== PC 38:5 ==

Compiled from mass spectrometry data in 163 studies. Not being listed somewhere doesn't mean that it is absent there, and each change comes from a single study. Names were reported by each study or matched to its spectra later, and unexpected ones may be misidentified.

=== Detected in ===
- blood plasma (Homo sapiens): 22 studies
- liver (Mus musculus): 14 studies
- blood plasma (Mus musculus): 11 studies
- blood serum (Homo sapiens): 10 studies
- blood plasma (Rattus norvegicus): 6 studies
- blood serum (Mus musculus): 5 studies
- heart (Mus musculus): 4 studies
- subcutaneous adipose tissue (Homo sapiens): 3 studies
- kidney (Mus musculus): 3 studies
- skeletal muscle (Mus musculus): 3 studies
- retina (Mus musculus): 3 studies
- sciatic nerve (Mus musculus): 3 studies
- cerebral cortex (Mus musculus): 3 studies
- blood serum (Rattus norvegicus): 3 studies
- breast cancer cell lines (Homo sapiens): 2 studies
- kidney cancer cell lines (Homo sapiens): 2 studies
- liver cancer cell lines (Homo sapiens): 2 studies
- prostate cancer cell lines (Homo sapiens): 2 studies
- stomach cancer cell lines (Homo sapiens): 2 studies
- thyroid cancer cells (Homo sapiens): 2 studies
- urinary tract cancer cells (Homo sapiens): 2 studies
- visceral adipose tissue (Homo sapiens): 2 studies
- urine (Homo sapiens): 2 studies
- white adipose tissue (Homo sapiens): 2 studies
- Huh-7 Lok cells (Homo sapiens): 2 studies
- cerebrospinal fluid (Homo sapiens): 2 studies
- liver (Homo sapiens): 2 studies
- C2C12 cells (Mus musculus): 2 studies
- brain (Mus musculus): 2 studies
- peritoneal macrophages (Mus musculus): 2 studies
- bone marrow-derived macrophages (Mus musculus): 2 studies
- basal ganglia (Mus musculus): 2 studies
- cerebellum (Mus musculus): 2 studies
- hippocampus (Mus musculus): 2 studies
- hypothalamus (Mus musculus): 2 studies
- medulla (Mus musculus): 2 studies
- midbrain (Mus musculus): 2 studies
- olfactory bulb (Mus musculus): 2 studies
- pons (Mus musculus): 2 studies
- thalamus (Mus musculus): 2 studies
- lung airways (Mus musculus): 2 studies
- liver (Rattus norvegicus): 2 studies
- cultured cells (Trypanosoma brucei brucei): 2 studies
- eggs (Aedes albopictus): 1 study
- shoot (Arabidopsis thaliana): 1 study
- leaf (Arabidopsis thaliana): 1 study
- root (Arabidopsis thaliana): 1 study
- blood plasma (Bos taurus): 1 study
- uterine flush (Bos taurus): 1 study
- follicular fluid (Bos taurus): 1 study
- blood serum (Bos taurus): 1 study
- duodenum (Canis lupus familiaris): 1 study
- ileum (Canis lupus familiaris): 1 study
- blood plasma (Canis lupus familiaris): 1 study
- skeletal muscle (Danio rerio): 1 study
- larva (Danio rerio): 1 study
- fruit (Fragaria x ananassa): 1 study
- whole body (Haemonchus contortus): 1 study
- autonomic ganglia cancer cell lines (Homo sapiens): 1 study
- biliary tract cancer cell lines (Homo sapiens): 1 study
- bone cancer cell lines (Homo sapiens): 1 study
- central nervous system cancer cell lines (Homo sapiens): 1 study
- endometrium cancer cell lines (Homo sapiens): 1 study
- haematopoietic and lymphoid cancer cell lines (Homo sapiens): 1 study
- large intestine cancer cell lines (Homo sapiens): 1 study
- lung cancer cell lines (Homo sapiens): 1 study
- esophagus cancer cell lines (Homo sapiens): 1 study
- ovary cancer cell lines (Homo sapiens): 1 study
- pancreas cancer cell lines (Homo sapiens): 1 study
- pleura cancer cell lines (Homo sapiens): 1 study
- salivary gland cancer cell lines (Homo sapiens): 1 study
- skin cancer cell lines (Homo sapiens): 1 study
- soft tissue cancer cell lines (Homo sapiens): 1 study
- upper aerodigestive tract cancer cell lines (Homo sapiens): 1 study
- HEK293 cells (Homo sapiens): 1 study
- MDA-MB-468 cells (Homo sapiens): 1 study
- SKOV3IP1 cells (Homo sapiens): 1 study
- kidney (Homo sapiens): 1 study
- bronchoalveolar lavage fluid (Homo sapiens): 1 study
- Huh7 cells (Homo sapiens): 1 study
- pancreatic cyst fluid (Homo sapiens): 1 study
- skeletal muscle (Homo sapiens): 1 study
- muscle (Homo sapiens): 1 study
- AML cell lines (Homo sapiens): 1 study
- B-cell ALL cell lines (Homo sapiens): 1 study
- B-cell lymphoma cell lines (Homo sapiens): 1 study
- CML cell lines (Homo sapiens): 1 study
- Ewing sarcoma cell lines (Homo sapiens): 1 study
- T-cell ALL cell lines (Homo sapiens): 1 study
- T-cell lymphoma cell lines (Homo sapiens): 1 study
- bile duct cancer cell lines (Homo sapiens): 1 study
- chondrosarcoma cell lines (Homo sapiens): 1 study
- colorectal cancer cell lines (Homo sapiens): 1 study
- endometrial cancer cell lines (Homo sapiens): 1 study
- esophageal cancer cell lines (Homo sapiens): 1 study
- giant cell tumor cells (Homo sapiens): 1 study
- glioma cells (Homo sapiens): 1 study
- other leukemia cell lines (Homo sapiens): 1 study
- NSCLC cell lines (Homo sapiens): 1 study
- small cell lung cancer cells (Homo sapiens): 1 study
- Burkitt lymphoma cell lines (Homo sapiens): 1 study
- diffuse large B-cell lymphoma cell lines (Homo sapiens): 1 study
- Hodgkin lymphoma cell lines (Homo sapiens): 1 study
- medulloblastoma cell lines (Homo sapiens): 1 study
- melanoma cell lines (Homo sapiens): 1 study
- mesothelioma cell lines (Homo sapiens): 1 study
- multiple myeloma cells (Homo sapiens): 1 study
- neuroblastoma cell lines (Homo sapiens): 1 study
- osteosarcoma cell lines (Homo sapiens): 1 study
- ovarian cancer cell lines (Homo sapiens): 1 study
- pancreatic cancer cell lines (Homo sapiens): 1 study
- soft tissue sarcoma cells (Homo sapiens): 1 study
- upper aerodigestive cancer cells (Homo sapiens): 1 study
- K562 cells (Homo sapiens): 1 study
- iPSC-derived cardiomyocytes (Homo sapiens): 1 study
- BT-549 cells (Homo sapiens): 1 study
- CD4+ T cells (Homo sapiens): 1 study
- breast milk (Homo sapiens): 1 study
- jejunum lumen (Homo sapiens): 1 study
- melanoma xenograft tumor (Homo sapiens with Mus musculus): 1 study
- esophagus (Homo sapiens): 1 study
- 22Rv1 cells (Homo sapiens): 1 study
- BE(1)N cells (Homo sapiens): 1 study
- BE(2) cells (Homo sapiens): 1 study
- CHLA-122 cells (Homo sapiens): 1 study
- CHLA-136 cells (Homo sapiens): 1 study
- CHLA-15 cells (Homo sapiens): 1 study
- CHLA-20 cells (Homo sapiens): 1 study
- COG-N-144 cells (Homo sapiens): 1 study
- COG-N-145 cells (Homo sapiens): 1 study
- induced pluripotent stem cells (Homo sapiens): 1 study
- pluripotent stem cells (Homo sapiens): 1 study
- definitive endoderm (Homo sapiens): 1 study
- anterior foregut endoderm (Homo sapiens): 1 study
- lung progenitor cells (Homo sapiens): 1 study
- hepatocytes (Homo sapiens): 1 study
- HCT116 cells (Homo sapiens): 1 study
- umbilical cord blood plasma (Homo sapiens): 1 study
- cord blood plasma (Homo sapiens): 1 study
- HOG cells (Homo sapiens): 1 study
- brain organoids (Homo sapiens): 1 study
- HepG2 cells (Homo sapiens): 1 study
- prostate cell lines (Homo sapiens): 1 study
- adipose stem cells (Homo sapiens): 1 study
- HEK293T cells (Homo sapiens): 1 study
- superior frontal grey matter (Homo sapiens): 1 study
- superior frontal white matter (Homo sapiens): 1 study
- superior parietal grey matter (Homo sapiens): 1 study
- superior parietal white matter (Homo sapiens): 1 study
- neutrophils (Homo sapiens): 1 study
- A375 cells (Homo sapiens): 1 study
- hippocampus (Homo sapiens): 1 study
- feces (Homo sapiens): 1 study
- MIA PaCa-2 cells (Homo sapiens): 1 study
- frontal cortex (Homo sapiens): 1 study
- peritoneal fluid (Homo sapiens): 1 study
- foreskin fibroblasts (Homo sapiens with human cytomegalovirus): 1 study
- foreskin fibroblasts (Homo sapiens): 1 study
- foreskin fibroblasts (Homo sapiens with Human betaherpesvirus 5): 1 study
- umbilical vein endothelial cells (Homo sapiens): 1 study
- ARPE-19 cells (Homo sapiens): 1 study
- MRC-5 cells (Homo sapiens): 1 study
- MRC-9 cells (Homo sapiens): 1 study
- HT-1080 cells (Homo sapiens): 1 study
- adipocyte spheroids (Homo sapiens): 1 study
- glioblastoma stem cells (Homo sapiens): 1 study
- A549 cells (Homo sapiens): 1 study
- foreskin fibroblasts (Human betaherpesvirus 5): 1 study
- umbilical vein endothelial cells (Human betaherpesvirus 5): 1 study
- ARPE-19 cells (Human betaherpesvirus 5): 1 study
- MRC-5 cells (Human betaherpesvirus 5): 1 study
- MRC-9 cells (Human betaherpesvirus 5): 1 study
- juvenile whole animal (Metacarcinus magister): 1 study
- whole animal (Metacarcinus magister): 1 study
- adrenal gland (Mus musculus): 1 study
- brown adipose tissue (Mus musculus): 1 study
- ear skin (Mus musculus): 1 study
- eye (Mus musculus): 1 study
- feces (Mus musculus): 1 study
- small intestine (Mus musculus): 1 study
- testis (Mus musculus): 1 study
- white adipose tissue (Mus musculus): 1 study
- embryonic fibroblasts (Mus musculus): 1 study
- embryonic stem cells (Mus musculus): 1 study
- induced pluripotent stem cells (Mus musculus): 1 study
- cecal contents (Mus musculus): 1 study
- proximal small intestine (Mus musculus): 1 study
- distal small intestine (Mus musculus): 1 study
- gastric antrum (Mus musculus): 1 study
- gastric corpus (Mus musculus): 1 study
- dorsal root ganglion (Mus musculus): 1 study
- epididymal adipose tissue (Mus musculus): 1 study
- RAW264.7 cells (Mus musculus): 1 study
- gastroesophageal junction (Mus musculus): 1 study
- entorhinal cortex (Mus musculus): 1 study
- primary visual cortex (Mus musculus): 1 study
- cortical neurons (Mus musculus): 1 study
- CH12 cells (Mus musculus): 1 study
- blood serum (Mus musculus with Toxoplasma gondii): 1 study
- spinal cord (Mus musculus): 1 study
- lung (Mus musculus): 1 study
- heart ventricle (Mus musculus): 1 study
- mPDAC1 cells (Mus musculus): 1 study
- pancreatic tumor cancer cells (Mus musculus): 1 study
- pancreatic cancer cells (Mus musculus): 1 study
- embryonic cerebral cortex (Mus musculus): 1 study
- leaf (Ocimum basilicum): 1 study
- blood serum (Oncorhynchus mykiss): 1 study
- supraspinatus muscle (Rattus norvegicus): 1 study
- distal colon (Rattus norvegicus): 1 study
- colon (Rattus norvegicus): 1 study
- intestinal neoplasm (Rattus norvegicus): 1 study
- hippocampus (Rattus norvegicus): 1 study
- gastrocnemius muscle (Rattus norvegicus): 1 study
- heart (Rattus norvegicus): 1 study
- kidney (Rattus norvegicus): 1 study
- lung (Rattus norvegicus): 1 study
- adult female worms (Schistosoma mansoni): 1 study

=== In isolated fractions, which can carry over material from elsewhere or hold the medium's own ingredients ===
- corpus luteum, lipid droplets (Bos taurus): 1 study
- endometrial mesenchymal stem cells, culture medium (Homo sapiens): 1 study
- blood plasma, HDL (Homo sapiens): 1 study
- skeletal muscle, mitochondria (Homo sapiens): 1 study
- frontal cortex, extracellular vesicles (Homo sapiens): 1 study
- gastric antrum, isolated glands (Mus musculus): 1 study
- gastric corpus, isolated glands (Mus musculus): 1 study
- RAW264.7 cells, dense microsomes (Mus musculus): 1 study
- RAW264.7 cells, mitochondria (Mus musculus): 1 study
- RAW264.7 cells, nucleus (Mus musculus): 1 study
- RAW264.7 cells, plasma membrane (Mus musculus): 1 study
- endothelial cells, extracellular vesicles (Mus musculus): 1 study
- skeletal muscle, mitochondria (Mus musculus): 1 study
- gastrocnemius muscle, mitochondria (Rattus norvegicus): 1 study
- kidney cortex, mitochondria (Rattus norvegicus): 1 study

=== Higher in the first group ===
- ascorbate vs no ascorbate (24 h), in unpaired adult female Schistosoma mansoni worms cultured in vitro: 1.6-fold (n=5)
- trans vs cis unsaturated high-fat diet, in blood plasma of Ldlr-/- mice fed a high-fat diet enriched in trans unsaturated fatty acids vs blood plasma of Ldlr-/- mice fed a high-fat diet enriched in cis unsaturated fatty acids: 1.6-fold (n=10)
- esophageal adenocarcinoma vs healthy normal esophagus, in esophageal biopsy tissue from patients: 3.5-fold (n=10)
- CMPD1 (25 µM, 14 days) persister cells vs untreated parent cells, in human RKI1 patient-derived glioblastoma stem cells: 4.5-fold (n=3)
- outer layer of 3D spheroid vs 2D monolayer, in human HCT 116 colon carcinoma cells: 1.7-fold (n=4)
- focal segmental glomerulosclerosis vs healthy, in human urine: 2.3-fold (n=9)

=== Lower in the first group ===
- diabetic (type 1 diabetes) vs non-diabetic, in plasma of 36-week-old non-obese diabetic (NOD) mice: 1.6-fold (n=30)
- cirrhosis vs normal liver histology, in blood plasma from adult patients undergoing surgery: 1.8-fold (n=20)
- tetracosactide (25 weeks) vs before treatment, in blood plasma of fasted adult Beagle dogs in the tetracosactide study: 1.9-fold (n=6)
- isoproterenol-induced myocardial ischemia vs control, in plasma of male Sprague-Dawley rats: 1.6-fold (n=6)
- diet-induced obesity vs lean, in blood plasma of male Wistar rats: 1.7-fold (n=4)
- long-chain triglyceride ketogenic diet vs control diet, in plasma of mice bearing WM3000 human melanoma xenografts: 2-fold (n=12)
- LCT-MCT ketogenic diet vs control diet, in plasma of mice bearing WM3000 human melanoma xenografts: 1.7-fold (n=12)
- high-fat diet vs low-fat control diet, before meal, in blood plasma of rats fed a high-fat diet vs blood plasma of rats fed a low-fat control diet: 1.7-fold (n=10)
- high-fat diet vs low-fat control diet, after meal, in blood plasma of rats fed a high-fat diet vs blood plasma of rats fed a low-fat control diet: 2-fold (n=10)
- alkylglycerol diet vs standard chow, in dilated cardiomyopathy, in blood plasma of 26-week-old female mice: 2-fold (n=7)
- alkylglycerol diet vs standard chow, in non-transgenic mice, in blood plasma of 26-week-old female mice: 2.6-fold (n=11)
- alkylglycerol diet vs standard chow, in dilated cardiomyopathy, in blood plasma of 26-week-old male mice: 1.7-fold (n=8)
- diet-induced obesity vs lean, in blood serum of male Wistar rats: 1.7-fold (n=5)
- Fads2 knockout vs wild type, in ear skin of 8-10 week old male C57BL/6J mice: 1.7-fold (n=3)
- infarct region 3 days after ischemia/reperfusion vs sham control, in left ventricle heart tissue of mice: 1.8-fold (n=6)
- border region 3 days after ischemia/reperfusion vs sham control, in left ventricle heart tissue of mice: 1.5-fold (n=6)
- CHCHD10 S55L mutant vs wild type, both on control diet, in heart of 75-day-old mice: 1.6-fold (n=8)
- DHA vs vehicle control, in human HepG2 cells cultured in high-glucose DMEM with 10% fetal calf serum, bulk lipid extracts: 1.6-fold (n=3)
- 370 µM homocysteine for 24 h vs 100 µM methionine at 0 h, in human MDA-MB-468 breast cancer cells: 1.7-fold (n=4)
- 370 µM homocysteine for 48 h vs 100 µM methionine at 0 h, in human MDA-MB-468 breast cancer cells: 1.5-fold (n=4)
- heat stress (38 °C, 1 day) vs control (22 °C), in upper-ground parts of 17-day-old Arabidopsis thaliana Col-0 plants grown on agar plates: 1.7-fold (n=3)
- Fads2 knockout vs wild type, in testis of 8-10 week old male C57BL/6J mice: 5-fold (n=3)